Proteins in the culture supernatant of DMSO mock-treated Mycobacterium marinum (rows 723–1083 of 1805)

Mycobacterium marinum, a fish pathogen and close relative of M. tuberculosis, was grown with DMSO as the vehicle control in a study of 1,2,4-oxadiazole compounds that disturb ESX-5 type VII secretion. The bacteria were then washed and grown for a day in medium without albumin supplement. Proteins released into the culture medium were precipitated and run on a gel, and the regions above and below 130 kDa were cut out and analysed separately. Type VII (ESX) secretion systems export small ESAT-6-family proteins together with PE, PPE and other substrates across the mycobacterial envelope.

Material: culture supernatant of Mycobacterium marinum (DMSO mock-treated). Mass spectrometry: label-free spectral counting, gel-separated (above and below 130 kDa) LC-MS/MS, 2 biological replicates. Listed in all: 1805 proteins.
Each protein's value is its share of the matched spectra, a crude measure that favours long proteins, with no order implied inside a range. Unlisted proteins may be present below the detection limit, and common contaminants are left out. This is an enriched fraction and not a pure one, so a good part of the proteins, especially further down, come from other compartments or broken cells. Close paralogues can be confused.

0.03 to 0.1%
gene name,protein name
adhB,alcohol dehydrogenase
argB,Acetylglutamate kinase
argC,N-acetyl-gamma-glutamyl-phosphate reductase
argH,Argininosuccinate lyase
aroB_2,3-dehydroquinate synthase AroB_2
aslA,"Arylsulfatase, AslA"
aspS,Aspartate--tRNA(Asp/Asn) ligase
bpoC,Bromoperoxidase BpoC
cbhK,Adenosine kinase
ceoB,Trk system potassium uptake protein TrkA
cobQ2,Lipid II isoglutaminyl synthase (glutamine-hydrolyzing) subunit GatD
csd,Cysteine desulfurase
csdB,Probable hercynylcysteine sulfoxide lyase
cspB,Cold shock-like protein B CspB
cycA,"D-serine/D-alanine/glycine transporter, CycA"
cynS,Cyanate hydratase
cyp138A3,Cytochrome P450 138A3 Cyp138A3
cyp138B1,Cytochrome P450 138B1 Cyp138B1
cysE,Serine acetyltransferase
ddlA,D-alanine--D-alanine ligase
der,GTPase Der
echA8_5,"Enoyl-CoA hydratase, EchA8_5"
embB,Integral membrane indolylacetylinositol arabinosyltransferase EmbB
fadD12,Long-chain-fatty-acid--CoA ligase FadD13
fadD14,Long-chain-fatty-acid--CoA ligase FadD13
fadE12,Acyl-CoA dehydrogenase fadE12
fadE22,Acyl-CoA dehydrogenase FadE22
fadE24,Acyl-CoA dehydrogenase FadE24
fadE2_1,Acyl-CoA dehydrogenase FadE2_1
fadE34_1,Acyl-CoA dehydrogenase FadE34_1
fadH,"NADPH dependent 2,4-dienoyl-CoA reductase FadH"
fdxC,Ferredoxin
fusA2,Elongation factor G-like protein
gcvB,Glycine dehydrogenase (decarboxylating)
gcvT,Aminomethyltransferase
ggtB,Glutathione hydrolase proenzyme
glnA2,Glutamine synthetase
glnB,Nitrogen regulatory protein P-II
glpD1,Glycerol-3-phosphate dehydrogenase
glyA2,Serine hydroxymethyltransferase
gpdA1,Glycerol-3-phosphate dehydrogenase [NAD(P)+]
hemD,Uroporphyrin-III C-methyltransferase HemD
holA,DNA-directed DNA polymerase
ilvB1_3,acetolactate synthase
lepB,Signal peptidase I
leuB,3-isopropylmalate dehydrogenase
lldD2,Putative L-lactate dehydrogenase
lpqI,beta-N-acetylhexosaminidase
lysA,Diaminopimelate decarboxylase
mce4F,MCE-family protein Mce4F
menG,Demethylmenaquinone methyltransferase
metS,Methionine--tRNA ligase
MMAR_0058,Short-chain type oxidoreductase
MMAR_0071,Transcriptional regulatory protein
MMAR_0152,Conserved protein
MMAR_0204,HTH tetR-type domain-containing protein
MMAR_0316,Conserved hypothetical secreted protein
MMAR_0513,Uncharacterized protein
MMAR_0757,Dehydrogenase/reductase
MMAR_0859,Universal stress protein UspA
MMAR_0872,Thioredoxin protein (Thiol-disulfide interchange protein)
MMAR_0924,Carveol-like dehydrogenase
MMAR_1008,Conserved hypothetical membrane protein
MMAR_1009,Conserved hypothetical transmembrane protein
MMAR_1144,Beta-phosphoglucomutase
MMAR_1187,Conserved membrane protein
MMAR_1249,Transcriptional regulatory protein
MMAR_1360,Transmembrane cation transporter
MMAR_1392,Uncharacterized protein
MMAR_1415,Methyltransferase domain-containing protein
MMAR_1428,Uncharacterized protein
MMAR_1497,"PPE family protein, PPE28"
MMAR_1541,Conserved hypothetical membrane protein
MMAR_1575,Conserved oxidoreductase
MMAR_1620,Uncharacterized protein
MMAR_1676,Uncharacterized protein
MMAR_1981,Conserved protein
MMAR_2018,DUF3710 domain-containing protein
MMAR_2339,SAM-dependent methyltransferase
MMAR_2346,Conserved hypothetical dioxygenase
MMAR_2350,Methylase
MMAR_2628,Oxidoreductase
MMAR_2661,Uncharacterized protein
MMAR_2849,Short-chain type dehydrogenase/reductase
MMAR_2896,Nucleoside-diphosphate-sugar epimerase WcaG-like protein
MMAR_2903,Conserved hypothetical NADP-dependent oxidoreductase
MMAR_2908,Cutinase
MMAR_2937,Conserved protein
MMAR_2967,Uncharacterized protein
MMAR_2991,Molecular chaperone (Small heat shock protein)
MMAR_3056,F420H(2)-dependent biliverdin reductase
MMAR_3143,Metal-dependent hydrolase
MMAR_3279,"2-haloacid dehalogenase, configuration-inverting"
MMAR_3287,Conserved transmembrane protein
MMAR_3297,Exported protease
MMAR_3316,PE-PGRS family protein
MMAR_3333,Uncharacterized protein
MMAR_3431,Diacylglycerol O-acyltransferase
MMAR_3583,Conserved hypothetical membrane protein
MMAR_3746,Diglucosylglycerate octanoyltransferase
MMAR_3835,Diacylglycerol O-acyltransferase
MMAR_3994,Conserved hypothetical alanine-rich protein
MMAR_4171,non-specific serine/threonine protein kinase
MMAR_4301,Transcriptional regulatory protein
MMAR_4356,Conserved protein
MMAR_4416,Conserved hypothetical secreted protein
MMAR_4469,arsenate reductase (glutathione/glutaredoxin)
MMAR_4485,Conserved hypothetical secreted protein
MMAR_4644,Conserved hypothetical exported protein
MMAR_4673,Conserved protein
MMAR_4704,Conserved hypothetical secreted protein
MMAR_4755,Short-chain type dehydrogenase/reductase
MMAR_4819,Acetoacetate decarboxylase
MMAR_4944,FAD-dependent urate hydroxylase
MMAR_5004,Acetoacetate decarboxylase
MMAR_5005,Coenzyme F420-dependent oxidoreductase
MMAR_5012,Conserved hypothetical membrane protein
MMAR_5047,PPE family protein
MMAR_5083,RNA polymerase-binding transcription factor CarD
MMAR_5168,Anion transporter ATPase
MMAR_5333,Aminotransferase
MMAR_5337,Galactofuranosyltransferase GlfT1
MMAR_5350,Transcription elongation factor GreA/GreB C-terminal domain-containing protein
MMAR_5436,CobQ/CobB/MinD/ParA nucleotide binding domain-containing protein
MMAR_5456,ESX-1 secretion-associated protein EspL
MMAR_5458,Conserved hypothetical membrane protein
MMAR_5484,Conserved protein
mraZ,Transcriptional regulator MraZ
murG,UDP-N-acetylglucosamine--N-acetylmuramyl-(pentapeptide) pyrophosphoryl-undecaprenol N-acetylglucosamine transferase
mycP5,Proline rich membrane-anchored mycosin MycP5
nadC,Nicotinate-nucleotide pyrophosphorylase [carboxylating]
nat,Arylamine N-acetyltransferase Nat
nrdF2,Ribonucleoside-diphosphate reductase subunit beta
nuoE,NADH-quinone oxidoreductase subunit E
pepC,Probable M18 family aminopeptidase 2
pheS,Phenylalanine--tRNA ligase alpha subunit
plcB_3,phospholipase C
plcB_6,phospholipase C
plsB,Glycerol-3-phosphate acyltransferase
pmmA,Phosphomannomutase PmmA
pstP,Serine/threonine protein phosphatase PstP
purB,Adenylosuccinate lyase
purE,N5-carboxyaminoimidazole ribonucleotide mutase
purT,Formate-dependent phosphoribosylglycinamide formyltransferase PurT
pykA,Pyruvate kinase
qor_1,"Quinone reductase, Qor_1"
rbpA,RNA polymerase-binding protein RbpA
rplT,Large ribosomal subunit protein bL20
rpsS,Small ribosomal subunit protein uS19
secD,Protein translocase subunit SecD
smc,Chromosome partition protein Smc
tpx,Thiol peroxidase
trpE,Anthranilate synthase component 1
trxC,Thioredoxin
typA,Large ribosomal subunit assembly factor BipA
ychF,Ribosome-binding ATPase YchF
zwf1,Glucose-6-phosphate 1-dehydrogenase

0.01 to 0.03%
gene name,description
add,Adenosine deaminase
adh,NADP-dependent alcohol dehydrogenase C
amiA1,N-acyl-L-amino acid amidohydrolase AmiA1
argJ,Arginine biosynthesis bifunctional protein ArgJ
asnB,asparagine synthase (glutamine-hydrolyzing)
aspC,Alanine aminotransferase
atsB,Arylsulfatase AtsB (Aryl-sulfate sulphohydrolase)
cyp135B4,Cytochrome P450 135B4 Cyp135B4
cyp136B2,Cytochrome P450 136B2 Cyp136B2
cysG,Multifunctional enzyme siroheme synthase CysG
cysN,Multifunctional fusion protein
dacB1,D-alanyl-D-alanine carboxypeptidase DacB1
dacC,Penicillin-binding protein DacC
dcd,"dCTP deaminase, dUMP-forming"
dhmA,Haloalkane dehalogenase
dnaZX,DNA polymerase III subunit gamma/tau
dut,Deoxyuridine 5'-triphosphate nucleotidohydrolase
eccA5,ESX-5 secretion system protein EccA5
echA3_1,"Enoyl-CoA hydratase, EchA3_1"
efp,Elongation factor P
egtD,Histidine N-alpha-methyltransferase
embA,Integral membrane indolylacetylinositol arabinosyltransferase EmbA
esxN_4,ESAT-6-like protein
fabG3_1,20-beta-hydroxysteroid dehydrogenase FabG3_1
fadB4,NADPH quinone oxidoreductase FadB4
fadE23,Acyl-CoA dehydrogenase FadE23
fadE9,"Acyl-CoA dehydrogenase, FadE9"
fmu,Fmu protein
folC,Dihydrofolate synthase/folylpolyglutamate synthase
folD,Bifunctional protein FolD
gdpD,Glycerolphosphodiesterase GdpD
glmM,Phosphoglucosamine mutase
glmU,Bifunctional protein GlmU
glpK,Glycerol kinase
grcC1,"Polyprenyl diphosphate synthetase, GrcC1"
hisG,ATP phosphoribosyltransferase
ileS,Isoleucine--tRNA ligase
ilvE,Branched-chain-amino-acid aminotransferase
ilvG,acetolactate synthase
ispD,2-C-methyl-D-erythritol 4-phosphate cytidylyltransferase
ispE,4-diphosphocytidyl-2-C-methyl-D-erythritol kinase
leuD,3-isopropylmalate dehydratase small subunit
lipE,Lipase LipE
lldD1_1,L-lactate dehydrogenase (Cytochrome) LldD1_1
lppN,Lipoprotein LppN
lpqG,Conserved hypothetical lipoprotein LpqG
lpqQ,Lipoprotein LpqQ
mce3B_1,MCE-family protein Mce3B_1
menB,"1,4-dihydroxy-2-naphthoyl-CoA synthase"
mfd,Transcription-repair-coupling factor
mmaA1,Methoxy mycolic acid synthase 1 Mma1
MMAR_0021,FHA domain-containing protein FhaB
MMAR_0025,Alpha-glutamyl/putrescinyl thymine pyrophosphorylase clade 3 domain-containing protein
MMAR_0145,Transcriptional regulator
MMAR_0150,Transcriptional regulatory protein (Probably TetR/AcrR-family)
MMAR_0253,Conserved protein
MMAR_0330,3-hydroxyacyl-thioester dehydratase Z
MMAR_0388,Oxidoreductase
MMAR_0389,Conserved hypothetical regulatory protein
MMAR_0419,Conserved Mce associated transmembrane protein
MMAR_0431,PE-PGRS family protein
MMAR_0433,CopY family transcriptional regulator
MMAR_0464,Diacylglycerol O-acyltransferase
MMAR_0518,Tetracyclin repressor-like C-terminal domain-containing protein
MMAR_0536,Transcriptional regulatory protein (Possibly TetR-family)
MMAR_0549,Conserved transmembrane protein
MMAR_0587,Short-chain type dehydrogenase/reductase
MMAR_0617,Conserved protein
MMAR_0671,Conserved membrane protein
MMAR_0708,Beta lactamase-like protein
MMAR_0763,DinB superfamily protein
MMAR_0799,Transcriptional regulatory protein
MMAR_0908,Conserved protein
MMAR_0948,Uncharacterized protein
MMAR_0997,Neutral ceramidase
MMAR_1059,Putative S-adenosyl-L-methionine-dependent methyltransferase MMAR_1059
MMAR_1166,Roadblock/LAMTOR2 domain-containing protein
MMAR_1337,histidine kinase
MMAR_1341,Acetyltransferase
MMAR_1349,Conserved protein
MMAR_1353,TIGR02569 family protein
MMAR_1448,Probable copper-exporting P-type ATPase V
MMAR_1499,Oxidoreductase
MMAR_1511,Histidinol-phosphatase
MMAR_1514,"PPE family protein, PPE51_1"
MMAR_1572,Hypothetical alanine and valine rich protein
MMAR_1587,Lysine N-acyltransferase MbtK
MMAR_1608,Linear primary-alkylsulfatase
MMAR_1619,Hypothetical secreted protein
MMAR_1668,Transferase
MMAR_1672,Tryptophan-rich sensory protein
MMAR_1700,ACT domain-containing protein
MMAR_1784,acylphosphatase
MMAR_1955,Alanine rich hydrolase
MMAR_1965,Short chain dehydrogenase
MMAR_2014,Conserved hypothetical secreted protein
MMAR_2020,DNA-binding protein
MMAR_2041,Methyltransferase
MMAR_2066,Deazaflavin-dependent nitroreductase
MMAR_2089,Conserved protein
MMAR_2098,Probable transcriptional regulatory protein MMAR_2098
MMAR_2136,Conserved hypothetical metal transport protein
MMAR_2166,Proline and glycine rich transmembrane protein
MMAR_2288,UPF0353 protein MMAR_2288
MMAR_2373,Conserved protein
MMAR_2404,Uncharacterized protein
MMAR_2539,Serine/threonine-protein kinase PknD
MMAR_2573,Conserved protein
MMAR_2594,Conserved secreted protein
MMAR_2651,Transcriptional regulatory protein
MMAR_2655,Transcriptional regulatory protein
MMAR_2696,Drug-transport transmembrane ATP-binding protein ABC transporter
MMAR_2704,Conserved protein
MMAR_2770,Short-chain type dehydrogenase/reductase
MMAR_2846,alpha-L-fucosidase
MMAR_2891,Conserved hypothetical secreted protein
MMAR_2931,Ferredoxin reductase
MMAR_2946,Conserved protein
MMAR_2952,CobQ/CobB/MinD/ParA nucleotide binding domain-containing protein
MMAR_2995,Conserved hypothetical transmembrane protein
MMAR_3024,Conserved membrane protein
MMAR_3032,Dienelactone hydrolase domain-containing protein
MMAR_3122,Conserved protein
MMAR_3150,alcohol dehydrogenase
MMAR_3156,Transcriptional regulatory protein (Probably AraC/XylS-family)
MMAR_3298,Diacylglycerol O-acyltransferase
MMAR_3305,Conserved protein
MMAR_3355,Oxidoreductase
MMAR_3389,Acyl-CoA synthetase
MMAR_3471,Polyketide cyclase / dehydrase and lipid transport
MMAR_3477,Conserved hypothetical membrane protein
MMAR_3555,Saccharopine dehydrogenase
MMAR_3559,Luciferase-like domain-containing protein
MMAR_3597,ATP-dependent endonuclease (Old family)
MMAR_3668,Transcriptional regulatory protein (Probably ArsR-family)
MMAR_3670,Uncharacterized protein
MMAR_3720,FAD-dependent oxidoreductase
MMAR_3730,Conserved hypothetical transglutaminase-like protein
MMAR_3750,Methyltransferase domain-containing protein
MMAR_3837,Cutinase
MMAR_3839,Conserved hypothetical secreted protein
MMAR_3871,Conserved hypothetical secreted protein
MMAR_3968,Conserved protein
MMAR_3975,Transcriptional regulatory protein (FadR family)
MMAR_4131,Conserved hypothetical transcriptional regulatory protein
MMAR_4134,Thioesterase domain-containing protein
MMAR_4167,ESX-1 secretion-associated protein EspC
MMAR_4220,Unidentified antibiotic-transport ATP-binding protein ABC transporter
MMAR_4332,Uncharacterized protein
MMAR_4411,"2,4-diaminopentanoate dehydrogenase C-terminal domain-containing protein"
MMAR_4415,Deazaflavin-dependent nitroreductase
MMAR_4440,GmrSD restriction endonucleases N-terminal domain-containing protein
MMAR_4466,Transcriptional regulatory protein (Probably TetR-family)
MMAR_4474,Conserved membrane protein
MMAR_4541,Magnesium chelatase
MMAR_4559,Formamidopyrimidine-DNA glycosylase
MMAR_4619,Conserved protein
MMAR_4632,FAD-dependent oxidoreductase 2 FAD-binding domain-containing protein
MMAR_4802,Chitinase/cellulase
MMAR_4865,Transcriptional regulatory protein
MMAR_4884,phosphoserine phosphatase
MMAR_4990,Short-chain type dehydrogenase/reductase
MMAR_4999,PE-PGRS family protein
MMAR_5018,Short-chain alcohol dehydrogenase
MMAR_5126,Hydrolase
MMAR_5156,Conserved hypothetical protease
MMAR_5166,Conserved protein with endoribonuclease L-PSP domain
MMAR_5181,Anti-sigma factor antagonist
MMAR_5198,Glutamyl-tRNA amidotransferase
MMAR_5382,Uncharacterized protein
MMAR_5438,Conserved hypothetical regulatory protein
MMAR_5479,Hydrolase
moeA1,Molybdopterin molybdenumtransferase
mprA,Mycobacterial persistence regulator MprA
mscL,Large-conductance mechanosensitive channel
nrdR,Transcriptional repressor NrdR
opcA,OXPP cycle protein OpcA
orn,Oligoribonuclease
parA,Chromosome partitioning protein ParA
pcp,Pyrrolidone-carboxylate peptidase
pfkA_1,ATP-dependent 6-phosphofructokinase
pknF_1,non-specific serine/threonine protein kinase
ppiB,Peptidyl-prolyl cis-trans isomerase
pra,"Proline-rich antigen, Pra"
prcA,Proteasome subunit alpha
prfA,Peptide chain release factor 1
prfB,Peptide chain release factor 2
priA,Phosphoribosyl isomerase A
pxpA,5-oxoprolinase subunit A
pyrC,Dihydroorotase
pyrR,Bifunctional protein PyrR
qcrC,Cytochrome bc1 complex cytochrome c subunit
qor,Quinone reductase Qor
rbfA,Ribosome-binding factor A
ribH,"6,7-dimethyl-8-ribityllumazine synthase"
rplV,Large ribosomal subunit protein uL22
rpmF,Large ribosomal subunit protein bL32
rsmI,Ribosomal RNA small subunit methyltransferase I
scoA,Succinyl-CoA:3-ketoacid-coenzyme A transferase (Alpha subunit) ScoA
secE2,Protein transport protein SecE2
ssp,"Protease iv, Ssp"
ureG,Urease accessory protein UreG
wbbL2,Rhamnosyl transferase WbbL2
zur,Zinc uptake regulation protein